**Slc46a1 (Proton-coupled folate transporter), Mus musculus**

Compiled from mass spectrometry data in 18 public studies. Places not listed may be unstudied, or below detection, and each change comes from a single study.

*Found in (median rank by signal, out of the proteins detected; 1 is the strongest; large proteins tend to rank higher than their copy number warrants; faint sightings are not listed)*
- microglia; rank 3400 of 7400 (3 studies, 2100 to 4800)
- cultured microglia; rank 3400 of 7000 (1 study)
- spinal cord stem cell cultures; rank 3800 of 7700 (1 study)
- kidney; rank 3600 of 6600 (4 studies, 3400 to 5100)
- liver; rank 5400 of 8600 (3 studies, 4800 to 5500)

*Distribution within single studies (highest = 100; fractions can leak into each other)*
- cultured microglia 100, microglia 16, BV-2 cells 6

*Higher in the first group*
- mini-gut organoids grown from mouse Lgr5+ intestinal stem cells in Matrigel; differentiated enterocyte-like state (Wnt inhibition with IWP-2) vs crypt-like state (Wnt stimulation with CHIR99021): 1.7× (n=3)
- mini-gut organoids grown in Matrigel from mouse Lgr5+ intestinal stem cells; differentiated (Wnt inhibition, IWP-2) vs crypt-like (Wnt stimulation, CHIR99021): 1.8× (n=3)
- kidney of C57BL/6J mice; 4 weeks vs 1 week of age: 2.4× (n=10)

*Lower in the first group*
- duodenum of adult MCPT5Cre x ST2f/f mast cell ST2 conditional knockout mice; Hpb infection (day 14) vs naive, in mast cell ST2 cKO mice: 2.1× (n=4)

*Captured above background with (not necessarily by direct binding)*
- lysosome immunoprecipitates from liver of adult mice; LysoTag (L+) lysosome IP vs control (L-) IP: 110× (n=3)

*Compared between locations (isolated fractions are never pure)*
- extracellular vesicles from mouse 4T1 breast cancer cells; MoVes vs small EVs: 2.1× higher (n=3)

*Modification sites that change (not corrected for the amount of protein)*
- S458 phosphorylation (Q6PEM8): mouse 3T3-L1 adipocytes differentiated in culture; insulin (100 nM, 10 min) vs no insulin, in control cells: 3.7× higher (n=6)
- S458 phosphorylation (Q6PEM8): mouse 3T3-L1 adipocytes differentiated in culture; insulin (100 nM, 10 min) vs no insulin, in dexamethasone-treated cells: 1.7× higher (n=4)
- S458 phosphorylation (Q6PEM8): mouse 3T3-L1 adipocytes differentiated in culture; insulin (100 nM, 10 min) vs no insulin, in MPQ-treated cells: 4.3× higher (n=4)
- S458 phosphorylation (Q6PEM8): mouse 3T3-L1 adipocytes differentiated in culture; dexamethasone vs untreated, both insulin-stimulated: 2.9× lower (n=4); this study has 2 more such comparisons